## Mus musculus Parp9 – Protein mono-ADP-ribosyltransferase PARP9 [Q8CAS9]

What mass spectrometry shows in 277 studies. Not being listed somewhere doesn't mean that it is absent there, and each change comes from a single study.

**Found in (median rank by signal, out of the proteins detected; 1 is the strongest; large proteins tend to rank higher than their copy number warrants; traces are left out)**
pericytes	no. 810 of 5000 (1 study)
hepatocytes	no. 1000 of 6600 (3 studies, 960 to 2400)
naive CD4+ T cells	no. 860 of 4200 (2 studies, 840 to 890)
ML-1 cells	no. 1100 of 7000 (1 study)
skin fibroblasts	no. 1000 of 5400 (1 study)
lymph node T cells	no. 1200 of 7000 (1 study)
colon	no. 1100 of 6100 (6 studies, 920 to 2600)
cytotoxic T cells	no. 1200 of 6600 (5 studies, 1100 to 1600)
activated splenocytes	no. 1100 of 5000 (1 study)
liver sinusoidal endothelial cells	no. 1300 of 6500 (1 study)
MIN6 cells	no. 1500 of 8300 (1 study)
colon epithelium (Mus musculus with Citrobacter rodentium)	no. 1400 of 6300 (1 study)
cecal submucosal edema	no. 780 of 2100 (1 study)
primary hepatocytes	no. 1200 of 4900 (2 studies, 940 to 1500)
ileum	no. 1400 of 6100 (1 study)
bone marrow-derived macrophages	no. 1400 of 6100 (9 studies, middle half 1200 to 1800)
colon epithelial cells	no. 1400 of 5800 (4 studies, 610 to 3100)
colon (Mus musculus with Citrobacter rodentium)	no. 1300 of 4700 (1 study)
subcutaneous adipose tissue	no. 1800 of 8700 (1 study)
visceral adipose tissue	no. 1900 of 8700 (1 study)
lung tumor	no. 1500 of 5500 (1 study)
spinal cord macrophages	no. 1900 of 8400 (1 study)
activated B cells	no. 1900 of 7800 (2 studies, 1700 to 2100)
preosteoclasts	no. 1600 of 5600 (1 study)
Th2 cells	no. 1900 of 7200 (2 studies, 1900 to 2000)
CD4+ T cells	no. 1900 of 7100 (7 studies, 1400 to 3200)
liver	no. 1600 of 5100 (76 studies, middle half 1300 to 2000)
immortalized macrophages	no. 1700 of 4900 (1 study)
cultured microglia	no. 2000 of 7000 (1 study)
Th17 cells	no. 1900 of 6000 (1 study)
CD8+ T cells	no. 2000 of 6500 (14 studies, middle half 1600 to 2300)
spleen T cells	no. 1400 of 3300 (1 study)
liver endothelial cells	no. 1700 of 4100 (1 study)
N9 microglia	no. 2200 of 6300 (1 study)
B cells	no. 2100 of 6000 (3 studies, 1000 to 2200)
spleen	no. 2300 of 7000 (10 studies, middle half 2200 to 2700)
T-cell blasts	no. 1800 of 4100 (1 study)
splenic CD4+ T cells	no. 1100 of 1700 (1 study)
activated CD4+ T cells	no. 1900 of 4600 (2 studies, 1500 to 2300)
intestine	no. 2200 of 6000 (4 studies, 1500 to 3400)
natural killer cells	no. 1900 of 4600 (2 studies, 1300 to 2500)
cortical thymic epithelial cells	no. 1500 of 2900 (1 study)
distal colon	no. 2200 of 6000 (1 study)
naive CD8+ T cells	no. 2000 of 4700 (2 studies, 1700 to 2200)
spleen B cells	no. 2200 of 5900 (2 studies, 2000 to 2400)
reticulocytes	no. 1300 of 2000 (1 study)
glomeruli	no. 2900 of 9700 (1 study)
small intestine	no. 2300 of 6000 (2 studies, 2000 to 2600)
proximal colon	no. 2300 of 5900 (1 study)
intestinal epithelial cells	no. 2600 of 7300 (1 study)
kidney glomerulus	no. 2800 of 8800 (1 study)
splenic red pulp macrophages	no. 2400 of 6400 (1 study)
small intestine epithelium	no. 2000 of 4200 (2 studies, 1900 to 2200)
immortalized bone marrow-derived macrophages	no. 2200 of 5100 (3 studies, 1400 to 3600)
fibroblasts	no. 2200 of 4800 (1 study)
large intestine	no. 2700 of 7300 (1 study)
thymus	no. 2900 of 7900 (2 studies, 2400 to 3300)
glomerular endothelial cells	no. 2100 of 4000 (1 study)
nucleus pulposus	no. 2200 of 4300 (1 study)
MutuDC cells	no. 2700 of 6400 (1 study)
T cells	no. 2600 of 6100 (3 studies, 1900 to 2800)
jejunum	no. 2500 of 5400 (3 studies, 1400 to 3000)
RAW264.7 cells	no. 2500 of 5300 (3 studies, 1000 to 2900)
lung	no. 2800 of 6300 (13 studies, middle half 2700 to 3300)
BV-2 cells	no. 2800 of 6200 (3 studies, 1500 to 3800)
fetal liver HSPCs	no. 2000 of 3300 (1 study)
lung neutrophils	no. 2300 of 4200 (1 study)
podocytes	no. 3100 of 7400 (1 study)
LM3 cells	no. 2800 of 5800 (1 study)
subcutaneous white adipose tissue	no. 2900 of 6100 (3 studies, 2300 to 4100)
forebrain	no. 3300 of 7600 (1 study)
gonadal adipose tissue	no. 3000 of 6400 (1 study)
bEnd.3 cells	no. 2700 of 5300 (2 studies, 2500 to 3000)
pancreatic islets	no. 3500 of 8400 (3 studies, 2700 to 4700)
microglia	no. 3100 of 6700 (6 studies, 2500 to 4100)
gastruloids	no. 2800 of 5500 (1 study)
MH22a cells	no. 3000 of 6300 (1 study)
γδT17 cells	no. 3000 of 6100 (1 study)
adipose tissue	no. 3100 of 6500 (1 study)
blood progenitor cells	no. 3500 of 8300 (1 study)
cortical astrocytes	no. 3100 of 6500 (1 study)
epididymal white adipose tissue	no. 2900 of 5500 (4 studies, 2700 to 4000)
preCFU-E bone marrow progenitors	no. 2600 of 4400 (1 study)
marginal zone B cells	no. 2800 of 4900 (1 study)
splenic marginal zone B cells	no. 2800 of 4900 (1 study)
bone marrow monocytes	no. 2600 of 4100 (1 study)
brain endothelial cells	no. 3200 of 6400 (2 studies, 2000 to 4400)
diaphragm	no. 3200 of 6100 (1 study)
heart	no. 3300 of 6500 (3 studies, 1600 to 4500)
embryonic fibroblasts	no. 3700 of 7700 (5 studies, 2600 to 5200)
brown adipose tissue	no. 3100 of 5400 (4 studies, 2600 to 4200)
peritoneal macrophages	no. 3500 of 6800 (1 study)
bone marrow	no. 3700 of 7600 (2 studies, 2800 to 4600)
brain	no. 3900 of 8200 (2 studies, 2900 to 4900)
AML cells	no. 3200 of 5600 (1 study)
glomerulus	no. 3700 of 7200 (2 studies)
kidney	no. 3300 of 5500 (4 studies, 2700 to 4500)
NSC-34 cells	no. 3600 of 6300 (1 study)
heart left ventricle	no. 3200 of 5100 (2 studies, 3000 to 3500)
ovary	no. 3800 of 6900 (2 studies)
pancreas	no. 4100 of 7400 (2 studies, 4000 to 4100)
hematopoietic progenitor cells	no. 4000 of 6600 (1 study)
gonadal white adipocytes	no. 4300 of 7600 (1 study)
cardiomyocytes	no. 3700 of 5500 (1 study)
Ba/F3 cells	no. 3900 of 5700 (1 study)
stomach	no. 4700 of 7700 (3 studies, 3600 to 4700)
bone marrow inflammatory monocytes	no. 4600 of 6700 (1 study)
IMG microglial cells	no. 4900 of 7700 (2 studies, 4500 to 5400)
B16-F10 cells	no. 4900 of 7400 (1 study)
embryonic stem cells	no. 4900 of 7200 (1 study)
thoracic aorta	no. 5200 of 7900 (1 study)

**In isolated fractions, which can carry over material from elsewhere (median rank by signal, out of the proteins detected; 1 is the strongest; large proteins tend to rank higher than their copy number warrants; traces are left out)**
liver, extracellular matrix	no. 360 of 2800 (1 study)
liver, post-nuclear supernatant	no. 730 of 3800 (1 study)
liver, cytoplasm	no. 1100 of 6600 (1 study)
liver, nuclear extract	no. 1900 of 6500 (1 study)

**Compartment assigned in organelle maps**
nucleus	liver

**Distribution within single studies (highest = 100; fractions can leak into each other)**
glomerular endothelial cells 100, mesangial cells 47, podocytes 19
liver 100, kidney 25, brain 20
cultured microglia 100, microglia 29, BV-2 cells 24
liver 100, kidney 28, brain 26
small intestine 100, spleen 82, large intestine 74, liver 70, down to kidney 29
fractions of 4T1 cells: large extracellular vesicles 100, small extracellular vesicles 71, blebbisomes 51, 2800 g pellet 34, down to motile vesicles 25

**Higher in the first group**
primary B cells from mouse lymph nodes, activated in culture; LPS + IL-4 stimulation vs naive: 4.4× (n=3)
CD19+ B cells sorted from lymph nodes of adult C57BL/6 mice; LPS and IL-4 (24 h) vs naive: 4× (n=3)
B cells purified from lymph nodes of adult C57BL/6 mice; anti-CD40 (40 h) vs naive: 1.7× (n=3)
B cells purified from lymph nodes of adult C57BL/6 mice; anti-IgM + anti-CD40 (40 h) vs naive: 3.8× (n=3)
B cells purified from lymph nodes of adult C57BL/6 mice; anti-IgM + anti-CD40 + IL-4 (40 h) vs naive: 2.3× (n=3)
FACS-sorted blood progenitor cells from mice; GATA-2 -77 enhancer mutant vs wild type: 1.7× (n=3)
membrane fraction of bone marrow cells from INR leukemic mice co-cultured with bone marrow endothelial cells; Compound 27 Elovl1 inhibitor (7 days) vs vehicle: 1.8× (n=3)
bone marrow-derived macrophages of C57BL/6 mice differentiated in culture with CSF1; LPS vs untreated: 3× (n=3)
bone marrow-derived macrophages differentiated in vitro with M-CSF from C57BL/6J mice; LPS (10 ng/ml, 24 h) vs untreated: 1.8× (n=4)
bone marrow-derived macrophages from C57BL/6 mice differentiated in culture with M-CSF; PGN4.9 nanoadjuvant vs no nanoadjuvant, in IL-4-polarised macrophages: 2.4× (n=3)
sorted CD45-intermediate B220-intermediate IgM-negative pro- and pre-B cell precursors from bone marrow of mice; leukemia with heterozygous mutant IL7R vs control pro/pre-B cells: 1.8× (n=3)
brown adipose tissue of adult male C57BL/6J mice; diet-induced obesity (high-fat diet) vs normal chow control: 2.2× (n=6)
decellularized extracellular matrix of colon from mice; DSS colitis day 10 vs healthy: 1.9× (n=5)
decellularized extracellular matrix of colon from mice; DSS colitis day 38 vs healthy: 1.6× (n=5)
decellularized extracellular matrix of colon from mice; DSS colitis day 80 vs healthy: 1.5× (n=5)
distal colon of mice; treated vs untreated: 2× (n=8)
mouse embryonic fibroblasts and early iPSC colonies during reprogramming with Yamanaka factors; CYLD-deficient vs wild-type, day 3 of reprogramming: 7× (n=3)
mouse embryonic fibroblasts and early iPSC colonies during reprogramming with Yamanaka factors; CYLD-deficient vs wild-type, day 4 of reprogramming: quantified only in KO day 4 (n=3)
mouse embryonic fibroblasts and early iPSC colonies during reprogramming with Yamanaka factors; day 3 vs day 0 of reprogramming, CYLD-deficient: 2.2× (n=3)
immortalized mouse embryonic fibroblasts; Clpp knockout vs control, both with non-targeting siRNA: 4.5× (n=3)
immortalized mouse embryonic fibroblasts; Clpp knockout plus Lonp1 knockdown vs control: 2.2× (n=3)
mouse CCE embryonic stem cells; Lsd1 knockout vs wild type: 1.4× (n=4)
sorted Lin-Sca1+c-Kit+ hematopoietic stem and progenitor cells from E14.5 fetal liver of mice; Becn1 knockout vs wild type, E14.5: 7.7× (n=4)
mouse embryonic stem cell-derived gastruloids; 48 h vs 0 h: quantified only in 48 h (n=3)
immortalized adult-derived mouse microglial (IMG) cells; LPS (24 h) vs untreated, in wild type cells: 3.5× (n=3)
immortalized adult-derived mouse microglial (IMG) cells; LPS (24 h) vs untreated, in Kdm5b knockout cells: 2.7× (n=3)
immortalised bone marrow-derived macrophages (iBMDM) from mice, control sgRNA; LPS (12 h) vs untreated: 1.7× (n=4)
immortalized bone-marrow-derived macrophages from mice; extracellular Kdo2-lipid A (1 ng/mL, 24 h) vs untreated: 1.6× (n=3)
immortalized bone-marrow-derived macrophages from mice; Pam3CSK4 priming then transfected Kdo2-lipid A vs untreated: 2× (n=3)
intestinal epithelial cells isolated from the colon of mice; wild-type Citrobacter rodentium infection vs uninfected: 1.5× (n=2)
mini-gut organoids grown from mouse Lgr5+ intestinal stem cells in Matrigel; differentiated enterocyte-like state (Wnt inhibition with IWP-2) vs crypt-like state (Wnt stimulation with CHIR99021): 2.1× (n=3)
mini-gut organoids grown in Matrigel from mouse Lgr5+ intestinal stem cells; differentiated (Wnt inhibition, IWP-2) vs crypt-like (Wnt stimulation, CHIR99021): 2.2× (n=3)
J774.2 mouse macrophage cells; Mycobacterium tuberculosis infection (MOI 5, 24 h) vs uninfected: 1.7× (n=3)
kidney of C57BL/6J mice; 4 weeks vs 1 week of age: 1.7× (n=10)
kidney of adult male C57BL/6 mice; sepsis-associated acute kidney injury vs sepsis without kidney injury, both 24 h after LPS: 4× (n=6)
Lin-negative leukemia stem cells sorted from spleens of leukemic mice; Slc6a6 (TauT) knockout vs wild type: 1.7× (n=5)
liver of mice; HPRT1 DsiRNA lipid nanoparticles vs no lipid nanoparticles, wild type: 2× (n=3)
liver of mice; HPRT1 DsiRNA lipid nanoparticles vs no lipid nanoparticles, LDLR knockout: 2× (n=3)
liver of C57BL/6J mice; 4 weeks vs 1 week of age: 1.5× (n=10)
cytoplasmic fraction of livers from 3-month-old C57BL/6 mice; hepatocyte-specific Atg7 knockout vs control: 1.6×
mouse macrophages in culture; Neisseria OMVs (50 µg/mL, 24 h) vs PBS: 5.1× (n=3)
macrophages differentiated in culture from mouse Hoxb8 progenitors with M-CSF; LPS (100 ng/ml, 24 h) vs untrained: 3.7× (n=4)
macrophages differentiated in culture from mouse Hoxb8 progenitors with M-CSF; poly(I:C) (10 µg/ml, 24 h) vs untrained: 4.9× (n=4)
cultured primary mouse mast cells; IgE, IL-4 and IL-33 vs untreated: 1.6× (n=4)
mouse MH22a hepatoma cells; tirapazamine-resistant subline (kept in 5 µM tirapazamine) vs parental line: 1.4× (n=3)
MutuDC dendritic cell line from mouse; CpG vs mock: 2.8× (n=3)
neural retina of mice at postnatal day 18; rd10 (vehicle-treated) vs normal C57BL/6J: quantified only in rd10 vehicle (n=4)
primary hepatocytes isolated from liver of adult male C57BL/6NTac mice and 2D-cultured vs liver of adult male C57BL/6NTac mice; 24 h 2D culture of primary hepatocytes vs whole liver: 21× (n=8)
proximal colon of mice; treated vs untreated: 1.8× (n=8)
mouse RAW264.7 macrophage cell line; IFN-γ and LPS (24 h) vs untreated: 2.2× (n=3, technical repeats)
phagosomes isolated from RAW264.7 mouse macrophages; IFN-γ activation vs resting: 16× (n=3)
RAW264.7-Dox-Cas9 mouse macrophage cells with Cas9 induced by doxycycline; LPS vs untreated, in ROSA control knockout cells: 2.9× (n=3)
spleen of C57BL/6J mice; 4 weeks vs 1 week of age: 1.5× (n=10)
in vitro-expanded IL-17-producing γδ T cells from mouse lymph nodes; IL-1β and IL-23 (psoriatic) vs IL-7 alone (homeostatic): 1.7× (n=12)

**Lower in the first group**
bone marrow-derived macrophages differentiated in vitro with M-CSF from C57BL/6J mice; LPS plus dexamethasone vs LPS alone (24 h): 1.6× (n=4)
activated CD8+ T cells from mice; NAE1 knockout vs wild type: 2.3× (n=4)
immortalized mouse embryonic fibroblasts; Lonp1 siRNA knockdown vs non-targeting siRNA, both in Clpp knockout cells: 1.9× (n=3)
mouse embryonic stem cells (E14TG2a) differentiated towards epiblast-like cells; 6 h of epiblast-like cell induction vs untreated: 16× (n=4)
mouse CCE embryonic stem cells; wild-type LSD1 rescue vs Lsd1 knockout: 1.3× (n=4)
mouse Hepa1-6 hepatoma cells; 6-AN/Cys@ZIF-8 (24 h) vs untreated: 1.7× (n=4)
mouse HL-1 cardiomyocyte cells; hypoxia (10% O2) 48 h vs normoxia: 2× (n=3)
Hoxb8-immortalized myeloid progenitors from C57BL/6 mice differentiated into macrophages in culture; CCDC134 knockout vs control sgRen: 1.6× (n=4)
immortalized mouse macrophages (wild type); LPS (6 h) vs untreated: 1.9× (n=3)
immortalized mouse macrophages (wild type); LPS (24 h) vs untreated: 1.5× (n=3)
liver of mice; liver-specific Lonp1 knockout vs wild type: 1.6× (n=3)
lung of adult C57BL/6J mice; Adh5 knockout vs wild type, both bleomycin-treated: 1.4× (n=3)
sorted blood reticulocytes of mice; Ube2h conditional knockout (Vav1-Cre) vs wild type: 1.4× (n=3)
splenic B cells from adult C57BL/6J mice; fluvastatin pre-treatment vs none, both LPS + IL-4 in cholesterol-free medium: 1.5× (n=4)
tears of adult female mice; corneal abrasion (18 h) vs basal, in Pax6+/+ mice: 1.6× (n=5)

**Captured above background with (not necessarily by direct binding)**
anti-GR ChIP pull-downs from mouse embryonic fibroblasts; anti-GR pull-down vs IgG pull-down, in wild-type cells: 8.1× (n=3)
anti-FLAG pull-downs from conditionally immortalized mouse podocytes (hsMPs) expressing 3XFLAG-tagged protein; 3XFLAG-YAP pull-down vs 3XFLAG-Ruby pull-down: quantified only in YAP bait (n=5)
anti-FLAG pull-downs from conditionally immortalized mouse podocytes (hsMPs) expressing 3XFLAG-tagged protein; 3XFLAG-TAZ pull-down vs 3XFLAG-Ruby pull-down: quantified only in TAZ bait (n=5)

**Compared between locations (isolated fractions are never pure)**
extracellular vesicles from mouse 4T1 breast cancer cells; MoVes vs small EVs: 2.5× lower (n=3)
extracellular vesicles from mouse 4T1 breast cancer cells; MoVes vs large EVs: 4.6× lower (n=3)
Mus musculus nuclear extract; kidney vs liver, ZT4: 9.1× lower (n=3)
Mus musculus nuclear extract; kidney vs liver, ZT7: 12× lower (n=3)
Mus musculus; Lgr5-high cells vs Lgr5-low cells: 1.6× lower (n=12)
Mus musculus; liver vs brain: 5× higher (n=2)
Mus musculus; liver vs brain: 3.8× higher (n=2)
Mus musculus nuclear extract; lung vs liver, ZT7: 5.4× lower (n=3)
Mus musculus; mesangial cells vs endothelial cells: 2× lower (n=5)
Mus musculus; podocytes vs endothelial cells: 3.4× lower (n=5)
Mus musculus; preCFU-E vs preMegE, both wild type: 1.6× higher (n=3)
Mus musculus T-cell blasts; TIS vs parental cell lysate: 4.6× lower (n=3)
Mus musculus T-cell blasts; exosomes vs parental cell lysate: 6.5× lower (n=3)
Mus musculus T-cell blasts; TIS vs parental cell lysate: 12× lower (n=3)
Mus musculus T-cell blasts; exosomes vs parental cell lysate: 2.7× lower (n=3)

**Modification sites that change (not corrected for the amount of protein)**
S42 phosphorylation (Q8CAS9): mouse 3T3-L1 adipocytes differentiated in culture; insulin (100 nM, 10 min) vs no insulin, in control cells: quantified only in control insulin (n=6)
S42 phosphorylation (Q8CAS9): mouse 3T3-L1 adipocytes differentiated in culture; insulin (100 nM, 10 min) vs no insulin, in MPQ-treated cells: quantified only in MPQ insulin (n=4)
S42 phosphorylation (Q8CAS9): mouse 3T3-L1 adipocytes differentiated in culture; dexamethasone vs untreated, both insulin-stimulated: 3.5× lower (n=4)
S42 phosphorylation (Q8CAS9): mouse 3T3-L1 adipocytes differentiated in culture; TNF vs untreated, both insulin-stimulated: 1.8× higher (n=4)
S42 phosphorylation (Q8CAS9): mouse 3T3-L1 adipocytes differentiated in culture; antimycin A vs untreated, both insulin-stimulated: 2.2× lower (n=4)